== Liver proteome of adult male naturally conceived rabbits (Oryctolagus cuniculus) [1-401 of 802] ==

Liver was sampled from adult male rabbits in the third generation of a lineage conceived and bred naturally. These animals were the control group in a study of whether vitrifying and transferring embryos, with effects reaching later generations, alters liver metabolism. Proteins were quantified by label-free SWATH mass spectrometry against a spectral library built from pooled liver.

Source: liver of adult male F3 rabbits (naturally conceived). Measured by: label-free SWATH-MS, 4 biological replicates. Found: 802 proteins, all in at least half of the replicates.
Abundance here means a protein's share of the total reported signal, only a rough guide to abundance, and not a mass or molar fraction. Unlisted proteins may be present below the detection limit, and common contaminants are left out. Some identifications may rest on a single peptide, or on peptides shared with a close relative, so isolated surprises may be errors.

rank	gene	protein_name	amount (ppm)
1	ALB	Serum albumin	61000
2	LOC100009551	Carboxylic ester hydrolase	40000
3	EPHX1	Epoxide hydrolase 1	19000
4	ATP5B	ATP synthase subunit beta	16000
5	ADH2-1	Alcohol dehydrogenase class-2 isozyme 1	15000
6	SULT3A1	Sulfotransferase	14000
7	CPS1	Uncharacterized protein	13000
8	ATP5A1	ATP synthase subunit alpha	13000
9	ACAT1	Uncharacterized protein	12000
10	SELENBP1	Uncharacterized protein	12000
11	GNMT	Glycine N-methyltransferase	12000
12	aldDH	Aldehyde dehydrogenase	12000
13	GSTZ1	Uncharacterized protein	11000
14	HBB	Hemoglobin, beta (Predicted)	10000
15	ALDH1L1	Uncharacterized protein	10000
16	CA3	Uncharacterized protein	9900
17	HSD17B4	Uncharacterized protein	9800
18	HBA1	Alpha-globin 1	9800
19	ALDH2	Uncharacterized protein	9200
20	ENO1	Uncharacterized protein	9100
21	SORD	Uncharacterized protein	8900
22	LDHA	L-lactate dehydrogenase	8400
23	HPD	4-hydroxyphenylpyruvate dioxygenase	8200
24	CYP2C	Cytochrome P450	7900
25	PGER5	3alpha/17beta/20alpha-hydroxysteroid dehydrogenase	7800
26	ACOX2	Acyl-coenzyme A oxidase	7800
27	LOC100009483	Sulfotransferase	7800
28	PCK2	Uncharacterized protein	7500
29	PRDX6	Uncharacterized protein	7500
30	ACAT2	Uncharacterized protein	7400
31	HMGCS2	Uncharacterized protein	7100
32	HSD17B10	Uncharacterized protein	6600
33	MTHFD1	Uncharacterized protein	6500
34	G1SEV2	Protein disulfide-isomerase	6300
35	ACADSB	Uncharacterized protein	6200
36	TGM2	Uncharacterized protein	6100
37	AGXT	alanine--glyoxylate transaminase	5800
38	HADH	Uncharacterized protein	5500
39	ACSM1	Uncharacterized protein	5300
40	GOT1	Aspartate aminotransferase	5200
41	CMBL	Uncharacterized protein	5200
42	HSD17B13	Uncharacterized protein	5200
43	HSD11B1	Corticosteroid 11-beta-dehydrogenase isozyme 1	5200
44	KRT8	Uncharacterized protein	5200
45	HSP90B1	Endoplasmin	5100
46	PYGL	Alpha-1,4 glucan phosphorylase	5100
47	MTTP	Uncharacterized protein	5000
48	ECHS1	Uncharacterized protein	5000
49	UGP2	Uncharacterized protein	5000
50	DMGDH	Uncharacterized protein	4900
51	COMT	Uncharacterized protein	4900
52	AHCY	Adenosylhomocysteinase	4900
53	ALDH4A1	Uncharacterized protein	4800
54	MAOB	Amine oxidase [flavin-containing]	4600
55	TPI1	Triosephosphate isomerase	4500
56	ANXA2	Annexin	4400
57	IDH1	Isocitrate dehydrogenase	4400
58	AKR1C26	Morphine-6-dehydrogenase	4300
59	GSTM2	Glutathione S-transferase	4300
60	FTCD	Uncharacterized protein	4300
61	ACAA2	Uncharacterized protein	4100
62	HADHA	Uncharacterized protein	4000
63	GPX1	Glutathione peroxidase	3900
64	PDIA6	Uncharacterized protein	3900
65	PRDX3	Uncharacterized protein	3900
66	ALAD	Delta-aminolevulinic acid dehydratase	3800
67	AOX1	Aldehyde oxidase 1	3800
68	OTC	Uncharacterized protein	3800
69	PAH	Uncharacterized protein	3700
70	GSTO1	Uncharacterized protein	3700
71	HSPB1	Uncharacterized protein	3500
72	TMEM14A	Glutathione S-transferase	3500
73	CRYZ	Uncharacterized protein	3400
74	LOC100337941	glutathione transferase	3400
75	TST	Sulfurtransferase	3300
76	G1TJG6	Glyceraldehyde-3-phosphate dehydrogenase	3300
77	HGD	Uncharacterized protein	3200
78	LAP3	Uncharacterized protein	3200
79	FBP1	Fructose-1,6-bisphosphatase 1	3200
80	LOC100354503	Acyl-CoA synthetase long chain family member 1	3000
81	AKR1C29	3-hydroxyhexobarbital dehydrogenase	2900
82	LOC100352971	NADP-dependent oxidoreductase domain-containing protein	2900
83	BAAT	Uncharacterized protein	2900
84	SLC25A13	Uncharacterized protein	2900
85	PHB	Prohibitin	2800
86	G1TMS7	Aminomethyltransferase folate-binding domain-containing protein	2700
87	CYP1A2	Cytochrome P450	2700
88	EPHX2	Uncharacterized protein	2700
89	ACO1	Aconitate hydratase	2600
90	GBA3	Uncharacterized protein	2600
91	DHRS1	Uncharacterized protein	2500
92	G1U8R2	2-iminobutanoate/2-iminopropanoate deaminase	2500
93	ANXA6	Annexin	2500
94	SLC27A5	Uncharacterized protein	2500
95	BHMT	Uncharacterized protein	2400
96	ABHD14B	Uncharacterized protein	2400
97	SPTAN1	Uncharacterized protein	2400
98	GLUD1	Glutamate dehydrogenase	2400
99	Q28716	Cytochrome P450	2300
100	ALDH6A1	Uncharacterized protein	2300
101	EFCAB7	Uncharacterized protein	2300
102	GDI2	Uncharacterized protein	2300
103	EHHADH	Uncharacterized protein	2300
104	HADHB	Uncharacterized protein	2300
105	FTL	Ferritin	2300
106	MDH2	Malate dehydrogenase	2300
107	LOC100348527	Cytochrome P450	2200
108	FAH	Uncharacterized protein	2200
109	CAT	Catalase	2200
110	AKR1C30	Naloxone reductase 1	2200
111	ADH5	S-(hydroxymethyl)glutathione dehydrogenase	2200
112	DHDH	Trans-1,2-dihydrobenzene-1,2-diol dehydrogenase	2100
113	NNT	Uncharacterized protein	2000
114	HAAO	3-hydroxyanthranilate 3,4-dioxygenase	2000
115	RPN1	Dolichyl-diphosphooligosaccharide--protein glycosyltransferase subunit 1	2000
116	BTBD9	Lactoylglutathione lyase	2000
117	LOC100343254	Retinol dehydrogenase 16	2000
118	KRT18	Uncharacterized protein	2000
119	SOD1	Superoxide dismutase	1900
120	FMO3	Dimethylaniline monooxygenase	1900
121	AGXT2	Uncharacterized protein	1900
122	TKFC	Uncharacterized protein	1900
123	G1SCJ5	Uncharacterized protein	1900
124	ABAT	Uncharacterized protein	1900
125	SUCLG2	Succinate-CoA ligase subunit beta	1900
126	UGDH	UDP-glucose 6-dehydrogenase	1900
127	TKT	Transketolase	1900
128	ACOX1	Acyl-coenzyme A oxidase	1900
129	LOC100009266	Uricase	1800
130	O62648	Sulfotransferase	1800
131	AKR7A2	Uncharacterized protein	1800
132	AMDHD1	Uncharacterized protein	1700
133	ACADM	Uncharacterized protein	1700
134	TF	Serotransferrin	1700
135	PCYOX1	Uncharacterized protein	1700
136	SLC27A2	Uncharacterized protein	1700
137	AK2	Adenylate kinase 2, mitochondrial	1700
138	AGL	Glycogen debranching enzyme	1700
139	FLNB	Filamin-B	1700
140	METTL7B	Thiol methyltransferase 1B	1700
141	LOC100347254	Arylacetamide deacetylase	1600
142	UGT1A7	UDP-glucuronosyltransferase	1600
143	AKR1C1L	NADP-dependent oxidoreductase domain-containing protein	1600
144	ALDH8A1	Uncharacterized protein	1600
145	GPD1	Glycerol-3-phosphate dehydrogenase	1600
146	FMO5	Dimethylaniline monooxygenase	1600
147	LOC100341104	glutathione transferase	1600
148	LOC100356976	Uncharacterized protein	1600
149	SND1	Uncharacterized protein	1500
150	ACAD11	Uncharacterized protein	1500
151	ALDH7A1	Uncharacterized protein	1500
152	LOC100353185	NADP-dependent oxidoreductase domain-containing protein	1500
153	ESD	S-formylglutathione hydrolase	1500
154	LOC100348124	Phosphoglycerate kinase	1500
155	TLN1	Uncharacterized protein	1500
156	LOC100352246	Carboxylic ester hydrolase	1500
157	PDIA4	Protein disulfide-isomerase	1500
158	PARK7	Uncharacterized protein	1500
159	LOC100345202	Carbonyl reductase [NADPH] 1	1500
160	HEBP1	Uncharacterized protein	1500
161	GALM	Aldose 1-epimerase	1500
162	QDPR	Quinoid dihydropteridine reductase	1500
163	ASS1	Uncharacterized protein	1500
164	BDH1	Uncharacterized protein	1500
165	ETFDH	Electron transfer flavoprotein-ubiquinone oxidoreductase, mitochondrial	1400
166	HRG	Histidine-rich glycoprotein	1400
167	UGT2B13	UDP-glucuronosyltransferase 2B13	1400
168	PTGR1	Prostaglandin reductase 1	1400
169	HSPA9	Uncharacterized protein	1400
170	LOC100359341	D-dopachrome decarboxylase	1400
171	IGHM	Immunoglobulin heavy constant mu	1400
172	PSAT1	Phosphoserine aminotransferase	1400
173	MAT1A	S-adenosylmethionine synthase	1400
174	AASS	Uncharacterized protein	1400
175	UPB1	Uncharacterized protein	1400
176	DECR1	2,4-dienoyl-CoA reductase [(3E)-enoyl-CoA-producing], mitochondrial	1300
177	PON1	Serum paraoxonase/arylesterase 1	1300
178	GBE1	Uncharacterized protein	1300
179	ASL	Argininosuccinate lyase	1300
180	PIGR	Polymeric immunoglobulin receptor	1300
181	SEC14L4	Uncharacterized protein	1300
182	PPIA	Peptidyl-prolyl cis-trans isomerase	1300
183	ACY1	N-acyl-aliphatic-L-amino acid amidohydrolase	1300
184	ATP5PO	ATP synthase peripheral stalk subunit OSCP, mitochondrial	1300
185	ACADVL	Uncharacterized protein	1300
186	MYH9	Uncharacterized protein	1200
187	HAO1	Uncharacterized protein	1200
188	ARG1	Arginase	1200
189	ADK	Uncharacterized protein	1200
190	VIM	Uncharacterized protein	1200
191	CTH	Uncharacterized protein	1200
192	TXNDC5	Uncharacterized protein	1200
193	RPN2	Uncharacterized protein	1200
194	SEC14L2	Uncharacterized protein	1200
195	ALDH3A2	Aldehyde dehydrogenase	1200
196	FGG	Uncharacterized protein	1100
197	SHMT2	Serine hydroxymethyltransferase	1100
198	HAL	Histidine ammonia-lyase	1100
199	ECI1	Uncharacterized protein	1100
200	DBT	Dihydrolipoamide acetyltransferase component of pyruvate dehydrogenase complex	1100
201	SDSL	Uncharacterized protein	1100
202	HPX	Hemopexin	1100
203	XYLB	Uncharacterized protein	1100
204	ACSL5	Uncharacterized protein	1000
205	LOC100347004	unspecific monooxygenase	1000
206	LOC100357214	Carboxylic ester hydrolase	1000
207	IDH2	Isocitrate dehydrogenase	1000
208	ACAA1	Uncharacterized protein	1000
209	MDH1	Malate dehydrogenase	1000
210	Q309Z5	NADH-dependent retinal reductase	1000
211	UGT1-6	UDP-glucuronosyltransferase	1000
212	GC	Vitamin D-binding protein	990
213	CYP7B1	Uncharacterized protein	990
214	Q6IVV4	PAPS synthase 2	980
215	ERP29	Endoplasmic reticulum resident protein 29	970
216	PNP	Purine nucleoside phosphorylase	970
217	ACAD10	Uncharacterized protein	960
218	SDHB	Succinate dehydrogenase [ubiquinone] iron-sulfur subunit, mitochondrial	950
219	PIPOX	Peroxisomal sarcosine oxidase	950
220	LOC100357464	UDP-glucuronosyltransferase	940
221	GLUL	Uncharacterized protein	920
222	ATP5C1	ATP synthase subunit gamma	910
223	apoA-I	Apolipoprotein A-I	910
224	CYP2B4	Cytochrome P450 2B4	890
225	CRYL1	Lambda-crystallin	890
226	ANXA4	Annexin	880
227	ANXA13	Annexin	880
228	FGA	Fibrinogen alpha chain	880
229	PGD	6-phosphogluconate dehydrogenase, decarboxylating	880
230	ETFB	Uncharacterized protein	870
231	LOC100348276	Carbonyl reductase (NADPH)	850
232	FH	Fumarate hydratase, mitochondrial	850
233	LOC100354186	glutathione transferase	850
234	AADAT	Uncharacterized protein	850
235	KHK	Uncharacterized protein	840
236	UBA1	Ubiquitin-like modifier-activating enzyme 1	840
237	GCDH	Uncharacterized protein	840
238	G1TS28	unspecific monooxygenase	840
239	COPG1	Coatomer subunit gamma	840
240	U3KMZ9	Aldo-keto reductase family 7 member A3	840
241	HSP90AB1	Heat shock protein HSP 90-beta	830
242	CYP2D24	Cytochrome P450	820
243	MPST	Sulfurtransferase	820
244	LRP1	Uncharacterized protein	810
245	FETUB	Uncharacterized protein	810
246	PCCB	Uncharacterized protein	810
247	MUT	Methylmalonyl-CoA mutase, mitochondrial	800
248	DHRS11	Uncharacterized protein	790
249	TUFM	Elongation factor Tu	780
250	HNRNPU	Uncharacterized protein	780
251	A2M	Uncharacterized protein	770
252	LOC100342192	medium-chain acyl-CoA ligase	770
253	C11orf54	Uncharacterized protein	770
254	G1TLA5	NADP-dependent oxidoreductase domain-containing protein	760
255	DPYS	Uncharacterized protein	760
256	HIBADH	3-hydroxyisobutyrate dehydrogenase	750
257	ACADS	Uncharacterized protein	750
258	Q307R1	Peptidyl-prolyl cis-trans isomerase	750
259	HSD17B11	Uncharacterized protein	730
260	ALDH9A1	Uncharacterized protein	730
261	LOC100341014	Sulfotransferase	730
262	ZADH2	15-oxoprostaglandin 13-reductase	730
263	GRHPR	Uncharacterized protein	730
264	SCLY	Uncharacterized protein	720
265	SPR	Uncharacterized protein	720
266	LOC100359245	Thioredoxin	720
267	SLC25A10	Solute carrier family 25 member 10	720
268	PEBP1	Phosphatidylethanolamine-binding protein 1	700
269	CYP2C16	Cytochrome P450 2C16	690
270	ATP5H	ATP synthase peripheral stalk subunit d	690
271	RPLP0	Large ribosomal subunit protein uL10	690
272	AGMAT	Uncharacterized protein	680
273	UGT2C1	UDP-glucuronosyltransferase	680
274	NDRG2	Uncharacterized protein	680
275	A0A0A0MQQ4	Uncharacterized protein	680
276	PRDX1	Uncharacterized protein	670
277	LOC100351599	unspecific monooxygenase	670
278	GUSB	Beta-glucuronidase	660
279	G1U6R8	Alpha-2-macroglobulin	660
280	GSR	Uncharacterized protein	640
281	COASY	Uncharacterized protein	640
282	DDOST	Dolichyl-diphosphooligosaccharide--protein glycosyltransferase 48 kDa subunit	630
283	FKBP11	Uncharacterized protein	630
284	HDLBP	Uncharacterized protein	630
285	CYP4B1	Cytochrome P450 4B1	630
286	ECI2	Uncharacterized protein	620
287	PRDX4	Uncharacterized protein	620
288	SULT1C4	Sulfotransferase	620
289	PECR	Uncharacterized protein	610
290	METTL7A	Thiol methyltransferase 1A	600
291	AKR1C33	Naloxone reductae 2	600
292	RPLP1	Uncharacterized protein	590
293	PDIA5	Uncharacterized protein	590
294	QPRT	Nicotinate-nucleotide pyrophosphorylase [carboxylating]	590
295	AKR1C31	3alpha/17beta/20alpha-hydroxysteroid dehydrogenase	580
296	HACL1	Uncharacterized protein	570
297	ANXA5	Annexin	570
298	NIT1	Uncharacterized protein	570
299	PGRMC1	Uncharacterized protein	560
300	OCIAD2	Uncharacterized protein	550
301	LOC100338385	Neutral alpha-glucosidase AB	550
302	G1TUM2	Uncharacterized protein	550
303	MGST1	Uncharacterized protein	540
304	CCT2	Chaperonin-containing T-complex polypeptide beta subunit	530
305	LMAN1	Uncharacterized protein	530
306	SFXN1	Sideroflexin	530
307	UQCRC1	Uncharacterized protein	530
308	NDUFS1	Uncharacterized protein	530
309	ADSSL1	Adenylosuccinate synthetase	520
310	AIFM1	Uncharacterized protein	520
311	HMGCL	Uncharacterized protein	520
312	HSD17B14	Uncharacterized protein	510
313	CYP2C30	Cytochrome P450 2C30	510
314	UROC1	Uncharacterized protein	510
315	CCT8	Uncharacterized protein	510
316	LOC100328621	Serpin family A member 1	510
317	GALK1	Uncharacterized protein	490
318	MIF	Uncharacterized protein	490
319	LOC100349991	Hsc70-interacting protein	490
320	LOC100341802	UDP-glucuronosyltransferase	490
321	Q9TRH8	Glutathione S-transferase class MU PI7.8 isozyme	480
322	LOC103352250	Retinol dehydrogenase 16	480
323	G1TRG9	Uncharacterized protein	480
324	PKLR	Pyruvate kinase	480
325	CES3	Carboxylic ester hydrolase	470
326	AMACR	Uncharacterized protein	470
327	LOC100351592	UDP-glucuronosyltransferase	470
328	LOC100357845	Enoyl reductase (ER) domain-containing protein	470
329	HP	Haptoglobin	470
330	LOC100338077	UDP-glucuronosyltransferase	470
331	ETFA	Uncharacterized protein	460
332	KYNU	Kynureninase	460
333	PSMB2	Proteasome subunit beta type	450
334	CBR1	Carbonyl reductase	450
335	ATP1A1	Sodium/potassium-transporting ATPase subunit alpha	440
336	LOC103345697	Acyltransferase	430
337	GLRX3	Uncharacterized protein	430
338	CYB5R3	NADH-cytochrome b5 reductase	420
339	NQO2	Uncharacterized protein	420
340	AK3	GTP:AMP phosphotransferase AK3, mitochondrial	420
341	G1U654	nicotinate phosphoribosyltransferase	420
342	BCKDHB	Uncharacterized protein	420
343	SAR1B	Uncharacterized protein	420
344	PNPO	Uncharacterized protein	410
345	AKR1A1	Aldo-keto reductase family 1 member A1	410
346	ARPC4	Actin-related protein 2/3 complex subunit 4	410
347	GCKR	Uncharacterized protein	410
348	HIBCH	3-hydroxyisobutyryl-CoA hydrolase, mitochondrial	410
349	ABCB11	Bile salt export pump	400
350	COPA	Coatomer subunit alpha	400
351	LOC100357112	Glyoxylate reductase/hydroxypyruvate reductase	400
352	CANX	Uncharacterized protein	390
353	DLST	Uncharacterized protein	390
354	SEC31A	Uncharacterized protein	390
355	RRBP1	Uncharacterized protein	390
356	GSS	Glutathione synthetase	390
357	HYOU1	Uncharacterized protein	390
358	HSDL2	Uncharacterized protein	380
359	LOC100347143	Cytochrome b-c1 complex subunit 2, mitochondrial	380
360	TTR	Transthyretin	380
361	GSTK1	Uncharacterized protein	380
362	CPOX	Uncharacterized protein	370
363	FGB	Fibrinogen beta chain	370
364	PCCA	Uncharacterized protein	370
365	GPI	Glucose-6-phosphate isomerase	370
366	LOC100349548	Uncharacterized protein	370
367	H6PD	GDH/6PGL endoplasmic bifunctional protein	360
368	FABP1	Uncharacterized protein	360
369	RPL9	Large ribosomal subunit protein uL6	360
370	PGER6	3alpha(17beta)-hydroxysteroid dehydrogenase	360
371	MGST3	Microsomal glutathione S-transferase	350
372	GCLC	Uncharacterized protein	350
373	LMNA	Uncharacterized protein	350
374	NDUFA9	Uncharacterized protein	350
375	NAT1	Arylamine N-acetyltransferase 1	350
376	CPPED1	Uncharacterized protein	340
377	URAD	Uncharacterized protein	340
378	HSP90AA1	Heat shock protein HSP 90-alpha	340
379	RAB18	Uncharacterized protein	330
380	LOC100342748	Retinol dehydrogenase 16	330
381	ERP44	Uncharacterized protein	330
382	GLOD4	Uncharacterized protein	330
383	DNPEP	Uncharacterized protein	330
384	MARC1	Mitochondrial amidoxime reducing component 1	320
385	APMAP	Uncharacterized protein	320
386	SLC2A2	Uncharacterized protein	320
387	SRD5A2	Uncharacterized protein	320
388	NIT2	Uncharacterized protein	320
389	MYO1B	Uncharacterized protein	320
390	BCO2	Uncharacterized protein	320
391	ATP5L	ATP synthase F(0) complex subunit g, mitochondrial	310
392	MVP	Uncharacterized protein	310
393	CYP2A10	Cytochrome P450	310
394	FMO1	Dimethylaniline monooxygenase	310
395	ECHDC2	Uncharacterized protein	310
396	RPL4	Large ribosomal subunit protein uL4	310
397	LCN12	Uncharacterized protein	310
398	MTHFS	5-formyltetrahydrofolate cyclo-ligase	310
399	ENTPD5	Uncharacterized protein	300
400	CYP2C2	Cytochrome P450 2C2	300
401	ALDH5A1	Uncharacterized protein	300

The most abundant proteins are those expected of hepatocytes: serum albumin, carboxylesterase, microsomal epoxide hydrolase, class-2 alcohol dehydrogenase, sulfotransferases, carbamoyl-phosphate synthetase (CPS1) and glycine N-methyltransferase, with mitochondrial ATP synthase subunits also high. Haemoglobin alpha and beta chains near the top come from blood held in the tissue. Many rabbit entries carry the placeholder name 'Uncharacterized protein', so their gene symbols are the better guide to identity.